# Sus scrofa TBC1 domain family member 13 (TBC1D13) [A0A287B4Q8]

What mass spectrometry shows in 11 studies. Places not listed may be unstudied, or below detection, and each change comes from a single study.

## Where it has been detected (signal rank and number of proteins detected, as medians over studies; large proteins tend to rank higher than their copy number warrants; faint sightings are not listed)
  pituitary gland	no. 1900 of 6400 (1 study)
  anterior pituitary cells	no. 2600 of 6400 (1 study)
  endometrium	no. 2500 of 5100 (1 study)
  pancreas	no. 3000 of 6500 (2 studies, 2700 to 3400)
  kidney	no. 2200 of 3300 (1 study)
  cerebral cortex	no. 2900 of 4600 (1 study)
  granulosa cells	no. 3000 of 4300 (1 study)
  pancreatic ductal organoids	no. 4600 of 8300 (1 study)
  liver	no. 3900 of 5600 (1 study)
  lung	no. 4200 of 6100 (1 study)